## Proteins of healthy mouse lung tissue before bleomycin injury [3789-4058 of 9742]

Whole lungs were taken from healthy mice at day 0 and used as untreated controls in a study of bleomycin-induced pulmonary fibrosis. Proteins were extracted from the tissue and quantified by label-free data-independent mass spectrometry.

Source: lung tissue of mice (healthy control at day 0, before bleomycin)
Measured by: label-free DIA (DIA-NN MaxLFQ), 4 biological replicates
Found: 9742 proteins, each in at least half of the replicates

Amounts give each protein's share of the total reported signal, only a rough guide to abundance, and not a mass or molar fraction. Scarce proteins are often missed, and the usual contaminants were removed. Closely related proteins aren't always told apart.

Luzp1 (Leucine zipper protein 1) [Q8R4U7]: 24 ppm; Nup50 (Nuclear pore complex protein Nup50) [Q9JIH2]: 24 ppm; Ints10 (Integrator complex subunit 10) [Q8K2A7]: 24 ppm; Dlc1 (Rho GTPase-activating protein 7) [Q9R0Z9]: 24 ppm; Ncor2 (Nuclear receptor corepressor 2) [Q9WU42]: 24 ppm; Chm (Rab proteins geranylgeranyltransferase component A 1) [Q9QXG2]: 24 ppm; Gtf2b (Transcription initiation factor IIB) [P62915]: 24 ppm; Tmem19 (Transmembrane protein 19) [Q91W52]: 24 ppm; Ephx2 (Bifunctional epoxide hydrolase 2) [P34914]: 24 ppm; Fam171a1 (Family with sequence similarity 171, member A1) [A2ATK9]: 24 ppm; Pla2g4a (Cytosolic phospholipase A2) [P47713]: 24 ppm; Dhcr7 (7-dehydrocholesterol reductase) [O88455]: 24 ppm; Epb41l1 (Band 4.1-like protein 1) [Q9Z2H5]: 24 ppm; Bckdhb (2-oxoisovalerate dehydrogenase subunit beta, mitochondrial) [Q6P3A8]: 24 ppm; Itgal (Integrin alpha-L) [P24063]: 24 ppm; Plscr3 (Phospholipid scramblase 3) [Q9JIZ9]: 24 ppm; Prex2 (Phosphatidylinositol 3,4,5-trisphosphate-dependent Rac exchanger 2 protein) [Q3LAC4]: 24 ppm; Rimoc1 (RAB7A-interacting MON1-CCZ1 complex subunit 1) [Q8BR90]: 24 ppm; Gca (Grancalcin) [Q8VC88]: 24 ppm; Mib1 (E3 ubiquitin-protein ligase MIB1) [Q80SY4]: 24 ppm; Vps18 (Vacuolar protein sorting-associated protein 18 homolog) [Q8R307]: 24 ppm; Bmp2k (BMP-2-inducible protein kinase) [Q91Z96]: 24 ppm; Odr4 (Protein odr-4 homolog) [Q4PJX1]: 24 ppm; Cep135 (Centrosomal protein of 135 kDa) [Q6P5D4]: 24 ppm; Dhrs13 (Dehydrogenase/reductase SDR family member 13) [Q5SS80]: 24 ppm.
Rftn1 (Raftlin) [Q6A0D4]: 24 ppm; Crp (C-reactive protein) [P14847]: 24 ppm; Gltp (Glycolipid transfer protein) [Q9JL62]: 24 ppm; Nt5dc1 (5'-nucleotidase domain-containing protein 1) [Q8C5P5]: 24 ppm; Vamp7 (Vesicle-associated membrane protein 7) [P70280]: 24 ppm; Abcb6 (ATP-binding cassette sub-family B member 6) [Q9DC29]: 24 ppm; Adgrl2 (Adhesion G protein-coupled receptor L2) [Q8JZZ7]: 24 ppm; Ank2 (Ankyrin-2) [Q8C8R3]: 24 ppm; Gpaa1 (GPI-anchor transamidase component GPAA1) [Q9WTK3]: 24 ppm; Mtcl1 (Microtubule cross-linking factor 1) [Q3UHU5]: 24 ppm; Rbm12 (RNA-binding protein 12) [Q8R4X3]: 24 ppm; Hfe (Hereditary hemochromatosis protein homolog) [P70387]: 24 ppm; Znfx1 (NFX1-type zinc finger-containing protein 1) [Q8R151]: 24 ppm; Ubxn7 (UBX domain-containing protein 7) [Q6P5G6]: 24 ppm; Mrc2 (C-type mannose receptor 2) [Q64449]: 24 ppm; Sco1 (Protein SCO1 homolog, mitochondrial) [Q5SUC9]: 24 ppm; Acvrl1 (Activin receptor type-1-like) [Q61288]: 24 ppm; Arl15 (ADP-ribosylation factor-like protein 15) [Q8BGR6]: 24 ppm; Mid1ip1 (Mid1-interacting protein 1) [Q9CQ20]: 24 ppm; Scaf11 (SR-related CTD-associated factor 11) [E9PZM7]: 24 ppm; Ckmt1 (Creatine kinase U-type, mitochondrial) [P30275]: 24 ppm; Tlk1 (Serine/threonine-protein kinase tousled-like 1) [Q8C0V0]: 24 ppm; Mamdc2 (MAM domain-containing protein 2) [Q8CG85]: 24 ppm; Rabac1 (Prenylated Rab acceptor protein 1) [Q9Z0S9]: 24 ppm; Zfp185 (Zinc finger protein 185) [G5E8W8]: 24 ppm.
Naa25 (N-alpha-acetyltransferase 25, NatB auxiliary subunit) [Q8BWZ3]: 24 ppm; Itgb6 (Integrin beta-6) [Q9Z0T9]: 24 ppm; Cma1 (Chymase) [P21844]: 24 ppm; Pdcd4 (Programmed cell death protein 4) [Q61823]: 24 ppm; Mta3 (Metastasis-associated protein MTA3) [Q924K8]: 24 ppm; Ggcx (Vitamin K-dependent gamma-carboxylase) [Q9QYC7]: 24 ppm; Shfl (Shiftless antiviral inhibitor of ribosomal frameshifting protein homolog) [Q8CAK3]: 24 ppm; Timp2 (Metalloproteinase inhibitor 2) [P25785]: 24 ppm; Brd4 (Bromodomain-containing protein 4) [Q9ESU6]: 24 ppm; Gpc3 (Glypican-3) [Q8CFZ4]: 24 ppm; Manf (Mesencephalic astrocyte-derived neurotrophic factor) [Q9CXI5]: 24 ppm; Dyrk1a (Dual specificity tyrosine-phosphorylation-regulated kinase 1A) [Q61214]: 24 ppm; Parp12 (Protein mono-ADP-ribosyltransferase PARP12) [Q8BZ20]: 24 ppm; Apbb1ip (Amyloid beta A4 precursor protein-binding family B member 1-interacting protein) [Q8R5A3]: 24 ppm; Nup88 (Nuclear pore complex protein Nup88) [Q8CEC0]: 24 ppm; Erg (Transcriptional regulator ERG) [P81270]: 24 ppm; Htatip2 (Protein HTATIP2) [Q9Z2G9]: 24 ppm; Gatad2a (Transcriptional repressor p66 alpha) [Q8CHY6]: 24 ppm; Hspa14 (Heat shock 70 kDa protein 14) [Q99M31]: 24 ppm; Tgoln1 (Trans-Golgi network integral membrane protein 1) [Q62313]: 24 ppm; Atp5mj (ATP synthase F(0) complex subunit j, mitochondrial) [P56379]: 24 ppm; Lzts2 (Leucine zipper putative tumor suppressor 2) [Q91YU6]: 24 ppm; Ecsit (Evolutionarily conserved signaling intermediate in Toll pathway, mitochondrial) [Q9QZH6]: 24 ppm; Exosc2 (Exosome complex component RRP4) [Q8VBV3]: 24 ppm; Saxo2 (Stabilizer of axonemal microtubules 2) [Q8BQB6]: 24 ppm.
Stambp (STAM-binding protein) [Q9CQ26]: 24 ppm; Ccdc6 (Coiled-coil domain-containing protein 6) [D3YZP9]: 24 ppm; Ptges2 (Prostaglandin E synthase 2) [Q8BWM0]: 24 ppm; Ppp2r5c (Serine/threonine-protein phosphatase 2A 56 kDa regulatory subunit gamma isoform) [Q60996]: 24 ppm; Trappc6b (Trafficking protein particle complex subunit 6B) [Q9D289]: 24 ppm; Ap3s1 (AP-3 complex subunit sigma-1) [Q9DCR2]: 24 ppm; Slc15a4 (Solute carrier family 15 member 4) [Q91W98]: 24 ppm; Sh3pxd2a (SH3 and PX domain-containing protein 2A) [O89032]: 24 ppm; Emc10 (ER membrane protein complex subunit 10) [Q3TAS6]: 24 ppm; Slc25a36 (Solute carrier family 25 member 36) [Q922G0]: 24 ppm; Nudcd1 (NudC domain-containing protein 1) [Q6PIP5]: 24 ppm; Mob1a (MOB kinase activator 1A) [Q921Y0]: 24 ppm; Acad11 (Acyl-CoA dehydrogenase family member 11) [Q80XL6]: 24 ppm; Gk (Glycerol kinase) [Q64516]: 24 ppm; Chkb (Choline/ethanolamine kinase) [O55229]: 24 ppm; Smad3 (Mothers against decapentaplegic homolog 3) [Q8BUN5]: 24 ppm; Pikfyve (1-phosphatidylinositol 3-phosphate 5-kinase) [Q9Z1T6]: 24 ppm; Rnf214 (RING finger protein 214) [Q8BFU3]: 24 ppm; Ap4m1 (AP-4 complex subunit mu-1) [Q9JKC7]: 24 ppm; Fntb (Protein farnesyltransferase subunit beta) [Q8K2I1]: 24 ppm; Cdk14 (Cyclin-dependent kinase 14) [O35495]: 24 ppm; Emc2 (ER membrane protein complex subunit 2) [Q9CRD2]: 24 ppm; Lrp2 (Low-density lipoprotein receptor-related protein 2) [A2ARV4]: 24 ppm; Plbd2 (Putative phospholipase B-like 2) [Q3TCN2]: 24 ppm; Dlg3 (Disks large homolog 3) [P70175]: 24 ppm.
Hmbox1 (Homeobox-containing protein 1) [Q8BJA3]: 24 ppm; Akna (Microtubule organization protein AKNA) [Q80VW7]: 24 ppm; Dock10 (Dedicator of cytokinesis protein 10) [Q8BZN6]: 24 ppm; Rsph1 (Radial spoke head 1 homolog) [Q8VIG3]: 24 ppm; Oga (Protein O-GlcNAcase) [Q9EQQ9]: 24 ppm; Lmf1 (Lipase maturation factor 1) [Q3U3R4]: 23 ppm; Slc37a4 (Solute carrier family 37 (glucose-6-phosphate transporter), member 4) [A0A1L1SUI3]: 23 ppm; Ddx39a (ATP-dependent RNA helicase DDX39A) [Q8VDW0]: 23 ppm; Sirt5 (NAD-dependent protein deacylase sirtuin-5, mitochondrial) [Q8K2C6]: 23 ppm; Fhad1 (Forkhead-associated domain-containing protein 1) [A6PWD2]: 23 ppm; Pdcd6 (Programmed cell death protein 6) [P12815]: 23 ppm; Srd5a3 (Polyprenal reductase) [Q9WUP4]: 23 ppm; Tut7 (Terminal uridylyltransferase 7) [Q5BLK4]: 23 ppm; Ubap2 (Ubiquitin-associated protein 2) [Q91VX2]: 23 ppm; Add2 (Beta-adducin) [Q9QYB8]: 23 ppm; Hbs1l (HBS1-like protein) [Q69ZS7]: 23 ppm; Carm1 (Histone-arginine methyltransferase CARM1) [Q9WVG6]: 23 ppm; Ppt1 (Palmitoyl-protein thioesterase 1) [O88531]: 23 ppm; Tp53bp2 (Apoptosis-stimulating of p53 protein 2) [Q8CG79]: 23 ppm; Diablo (Diablo IAP-binding mitochondrial protein) [Q9JIQ3]: 23 ppm; Glrx5 (Glutaredoxin-related protein 5, mitochondrial) [Q80Y14]: 23 ppm; Drg1 (Developmentally-regulated GTP-binding protein 1) [P32233]: 23 ppm; Aass (Alpha-aminoadipic semialdehyde synthase, mitochondrial) [Q99K67]: 23 ppm; Slc22a23 (Solute carrier family 22 member 23) [Q3UHH2]: 23 ppm; Cops6 (COP9 signalosome complex subunit 6) [O88545]: 23 ppm.
Rabep2 (Rab GTPase-binding effector protein 2) [Q91WG2]: 23 ppm; Gcc1 (GRIP and coiled-coil domain-containing protein 1) [Q9D4H2]: 23 ppm; Cdk5rap2 (CDK5 regulatory subunit-associated protein 2) [Q8K389]: 23 ppm; L2hgdh (L-2-hydroxyglutarate dehydrogenase, mitochondrial) [Q91YP0]: 23 ppm; Atp7a (Copper-transporting ATPase 1) [Q64430]: 23 ppm; Marchf5 (E3 ubiquitin-protein ligase MARCHF5) [Q3KNM2]: 23 ppm; Exosc7 (Exosome complex exonuclease RRP42) [Q9D0M0]: 23 ppm; Rab13 (Ras-related protein Rab-13) [Q9DD03]: 23 ppm; Wdfy4 (WD repeat- and FYVE domain-containing protein 4) [E9Q2M9]: 23 ppm; Fam136a (Protein FAM136A) [Q9CR98]: 23 ppm; Bicd2 (Protein bicaudal D homolog 2) [Q921C5]: 23 ppm; Ssh1 (Protein phosphatase Slingshot homolog 1) [Q76I79]: 23 ppm; Arhgef11 (Rho guanine nucleotide exchange factor (GEF) 11) [Q68FM7]: 23 ppm; Pbxip1 (Pre-B-cell leukemia transcription factor-interacting protein 1) [Q3TVI8]: 23 ppm; Pfdn4 (Prefoldin subunit 4) [E9Q6U4]: 23 ppm; Trim72 (Tripartite motif-containing protein 72) [Q1XH17]: 23 ppm; Cdkl5 (Cyclin-dependent kinase-like 5) [Q3UTQ8]: 23 ppm; Igbp1 (Immunoglobulin-binding protein 1) [Q61249]: 23 ppm; Parg (Poly(ADP-ribose) glycohydrolase) [O88622]: 23 ppm; Inpp5k (Inositol polyphosphate 5-phosphatase K) [Q8C5L6]: 23 ppm; Slc44a3 (Choline transporter-like protein 3) [Q921V7]: 23 ppm; Nemf (Ribosome quality control complex subunit NEMF) [Q8CCP0]: 23 ppm; Plbd1 (Phospholipase B-like 1) [Q8VCI0]: 23 ppm; Slc38a10 (Solute carrier family 38 member 10) [Q5I012]: 23 ppm; Ergic3 (Endoplasmic reticulum-Golgi intermediate compartment protein 3) [Q9CQE7]: 23 ppm.
Luc7l (Putative RNA-binding protein Luc7-like 1) [Q9CYI4]: 23 ppm; Numbl (Numb-like protein) [O08919]: 23 ppm; Lcmt1 (Leucine carboxyl methyltransferase 1) [A0A0U1RNF2]: 23 ppm; Opa3 (Optic atrophy 3 protein homolog) [Q505D7]: 23 ppm; Evl (Ena/VASP-like protein) [P70429]: 23 ppm; Ralgapa2 (Ral GTPase-activating protein subunit alpha-2) [A3KGS3]: 23 ppm; Drap1 (Dr1-associated corepressor) [Q9D6N5]: 23 ppm; Pde8a (High affinity cAMP-specific and IBMX-insensitive 3',5'-cyclic phosphodiesterase 8A) [O88502]: 23 ppm; Zc3h7b (Zinc finger CCCH type containing 7B) [F8VPP8]: 23 ppm; Rps6ka5 (Ribosomal protein S6 kinase alpha-5) [Q8C050]: 23 ppm; Mbd2 (Methyl-CpG-binding domain protein 2) [Q9Z2E1]: 23 ppm; Commd2 (COMM domain-containing protein 2) [Q8BXC6]: 23 ppm; Fam210a (Protein FAM210A) [Q8BGY7]: 23 ppm; Ctcf (Transcriptional repressor CTCF) [Q61164]: 23 ppm; Pdpr (Pyruvate dehydrogenase phosphatase regulatory subunit, mitochondrial) [Q7TSQ8]: 23 ppm; Kif1b (Kinesin-like protein KIF1B) [Q60575]: 23 ppm; Tgfbr2 (TGF-beta receptor type-2) [Q62312]: 23 ppm; Trim56 (E3 ubiquitin-protein ligase TRIM56) [Q80VI1]: 23 ppm; Rpa2 (Replication protein A 32 kDa subunit) [Q62193]: 23 ppm; Mdm1 (Nuclear protein MDM1) [Q9D067]: 23 ppm; Sardh (Sarcosine dehydrogenase, mitochondrial) [Q99LB7]: 23 ppm; Rpl32 (Large ribosomal subunit protein eL32) [P62911]: 23 ppm; Cep128 (Centrosomal protein of 128 kDa) [Q8BI22]: 23 ppm; Vma21 (Vacuolar ATPase assembly integral membrane protein Vma21) [Q78T54]: 23 ppm; Trappc1 (Trafficking protein particle complex subunit 1) [Q5NCF2]: 23 ppm.
Col15a1 (Collagen alpha-1(XV) chain) [O35206]: 23 ppm; Wdr35 (WD repeat-containing protein 35) [Q8BND3]: 23 ppm; Agt (Angiotensinogen) [P11859]: 23 ppm; Mtmr2 (Phosphatidylinositol-3,5-bisphosphate 3-phosphatase MTMR2) [Q9Z2D1]: 23 ppm; Mycbp (c-Myc-binding protein) [Q9EQS3]: 23 ppm; Smtnl2 (Smoothelin-like protein 2) [Q8CI12]: 23 ppm; Synrg (Synergin gamma) [Q5SV85]: 23 ppm; Gga2 (ADP-ribosylation factor-binding protein GGA2) [Q6P5E6]: 23 ppm; Abca5 (Cholesterol transporter ABCA5) [Q8K448]: 23 ppm; Nup160 (Nuclear pore complex protein Nup160) [Q9Z0W3]: 23 ppm; Tex14 (Inactive serine/threonine-protein kinase TEX14) [Q7M6U3]: 23 ppm; Fn3k (Fructosamine-3-kinase) [Q9ER35]: 23 ppm; Arhgap18 (Rho GTPase-activating protein 18) [Q8K0Q5]: 23 ppm; Capn7 (Calpain-7) [Q9R1S8]: 23 ppm; Map2k3 (Dual specificity mitogen-activated protein kinase kinase 3) [O09110]: 23 ppm; Kyat3 (Kynurenine--oxoglutarate transaminase 3) [Q71RI9]: 23 ppm; Cog2 (Conserved oligomeric Golgi complex subunit 2) [Q921L5]: 23 ppm; Tie1 (Tyrosine-protein kinase receptor Tie-1) [Q06806]: 23 ppm; Cep170b (Centrosomal protein of 170 kDa protein B) [Q80U49]: 23 ppm; Gp1ba (Platelet glycoprotein Ib alpha chain) [O35930]: 23 ppm; Hapln1 (Hyaluronan and proteoglycan link protein 1) [Q9QUP5]: 23 ppm; Dnaaf5 (Dynein axonemal assembly factor 5) [B9EJR8]: 23 ppm; Caskin2 (Caskin-2) [Q8VHK1]: 23 ppm; Pam (Peptidyl-glycine alpha-amidating monooxygenase) [P97467]: 23 ppm; Kpna4 (Importin subunit alpha-3) [O35343]: 23 ppm.
Pcbd1 (Pterin-4-alpha-carbinolamine dehydratase) [P61458]: 23 ppm; Cnot10 (CCR4-NOT transcription complex subunit 10) [Q8BH15]: 23 ppm; Rasa1 (RAS p21 protein activator 1) [E9PYG6]: 22 ppm; Pnpla6 (Patatin-like phospholipase domain-containing protein 6) [Q3TRM4]: 22 ppm; Gypc (Glycophorin-C) [Q78HU7]: 22 ppm; Heg1 (Protein HEG homolog 1) [E9Q7X6]: 22 ppm; Surf1 (Surfeit locus protein 1) [P09925]: 22 ppm; Pdzd8 (PDZ domain-containing protein 8) [B9EJ80]: 22 ppm; Pcdhgb2 (Protocadherin gamma B2) [Q91XX7]: 22 ppm; Anxa8 (Annexin A8) [O35640]: 22 ppm; Clp1 (Polyribonucleotide 5'-hydroxyl-kinase Clp1) [Q99LI9]: 22 ppm; Faim (Fas apoptotic inhibitory molecule 1) [Q9WUD8]: 22 ppm; Igkv1-135 (Immunoglobulin kappa variable 1-135) [A0A0B4J1H7]: 22 ppm; Stat2 (Signal transducer and activator of transcription 2) [Q9WVL2]: 22 ppm; Avl9 (Late secretory pathway protein AVL9 homolog) [Q80U56]: 22 ppm; Rgl2 (Ral guanine nucleotide dissociation stimulator-like 2) [Q61193]: 22 ppm; Mtmr3 (Phosphatidylinositol-3,5-bisphosphate 3-phosphatase MTMR3) [Q8K296]: 22 ppm; Cetn3 (Centrin-3) [O35648]: 22 ppm; Mmrn2 (Multimerin-2) [A6H6E2]: 22 ppm; Atxn2 (Ataxin-2) [O70305]: 22 ppm; Usp8 (Ubiquitin carboxyl-terminal hydrolase 8) [Q80U87]: 22 ppm; Sigirr (Single Ig IL-1-related receptor) [Q9JLZ8]: 22 ppm; Mcm3 (DNA replication licensing factor MCM3) [P25206]: 22 ppm; Akr1e2 (1,5-anhydro-D-fructose reductase) [Q9DCT1]: 22 ppm; Inpp4a (Inositol polyphosphate-4-phosphatase type I A) [Q9EPW0]: 22 ppm.
Snap29 (Synaptosomal-associated protein 29) [Q9ERB0]: 22 ppm; Tmem245 (Transmembrane protein 245) [B1AZA5]: 22 ppm; Dhfr (Dihydrofolate reductase) [P00375]: 22 ppm; Entr1 (Endosome-associated-trafficking regulator 1) [A2AIW0]: 22 ppm; Col4a5 (Col4a5 protein) [Q63ZW6]: 22 ppm; Pex1 (Peroxisomal ATPase PEX1) [Q5BL07]: 22 ppm; Agap1 (Arf-GAP with GTPase, ANK repeat and PH domain-containing protein 1) [Q8BXK8]: 22 ppm; Bcr (Breakpoint cluster region protein) [Q6PAJ1]: 22 ppm; Arhgap24 (Rho GTPase-activating protein 24) [Q8C4V1]: 22 ppm; Golim4 (Golgi integral membrane protein 4) [Q8BXA1]: 22 ppm; Hdhd2 (Haloacid dehalogenase-like hydrolase domain-containing protein 2) [Q3UGR5]: 22 ppm; Ints3 (Integrator complex subunit 3) [Q7TPD0]: 22 ppm; Btaf1 (TBP-associated factor 170) [A0ZVB6]: 22 ppm; Rnaseh2a (Ribonuclease H2 subunit A) [Q9CWY8]: 22 ppm; Hdac10 (Polyamine deacetylase HDAC10) [Q6P3E7]: 22 ppm; Mtmr9 (Myotubularin-related protein 9) [Q9Z2D0]: 22 ppm; Phlda3 (Pleckstrin homology-like domain family A member 3) [Q9WV95]: 22 ppm; Smim1 (Small integral membrane protein 1) [P0C8K7]: 22 ppm; Faah (Fatty-acid amide hydrolase 1) [O08914]: 22 ppm; Hgsnat (Heparan-alpha-glucosaminide N-acetyltransferase) [Q3UDW8]: 22 ppm; Fhl2 (Four and a half LIM domains protein 2) [O70433]: 22 ppm; Ipo13 (Importin-13) [Q8K0C1]: 22 ppm; Nudt9 (ADP-ribose pyrophosphatase, mitochondrial) [Q8BVU5]: 22 ppm; Rab32 (Ras-related protein Rab-32) [Q9CZE3]: 22 ppm; Ifnar2 (Interferon alpha/beta receptor 2) [O35664]: 22 ppm.
Dnajb13 (DnaJ homolog subfamily B member 13) [Q80Y75]: 22 ppm; Nlrx1 (NLR family member X1) [Q3TL44]: 22 ppm; Gja5 (Gap junction alpha-5 protein) [Q01231]: 22 ppm; Csnk2a2 (Casein kinase II subunit alpha') [O54833]: 22 ppm; Arglu1 (Arginine and glutamate-rich protein 1) [Q3UL36]: 22 ppm; Stau1 (Double-stranded RNA-binding protein Staufen homolog 1) [Q9Z108]: 22 ppm; Rcor1 (REST corepressor 1) [Q8CFE3]: 22 ppm; Bnip1 (Vesicle transport protein SEC20) [Q6QD59]: 22 ppm; Dclk1 (Serine/threonine-protein kinase DCLK1) [Q9JLM8]: 22 ppm; Mvb12a (Multivesicular body subunit 12A) [Q78HU3]: 22 ppm; Kct2 (Keratinocyte-associated transmembrane protein 2) [Q8K201]: 22 ppm; Lpar1 (Lysophosphatidic acid receptor 1) [P61793]: 22 ppm; Poldip2 (Polymerase delta-interacting protein 2) [Q91VA6]: 22 ppm; Pals2 (Protein PALS2) [Q9JLB0]: 22 ppm; Igkv6-13 (Immunoglobulin kappa variable 6-13) [A0A075B5N7]: 22 ppm; Exosc10 (Exosome complex component 10) [P56960]: 22 ppm; Gale (UDP-glucose 4-epimerase) [Q8R059]: 22 ppm; Mrpl45 (Large ribosomal subunit protein mL45) [Q9D0Q7]: 22 ppm; Pin4 (Peptidyl-prolyl cis-trans isomerase NIMA-interacting 4) [Q9CWW6]: 22 ppm; Ptcd3 (Small ribosomal subunit protein mS39) [Q14C51]: 22 ppm.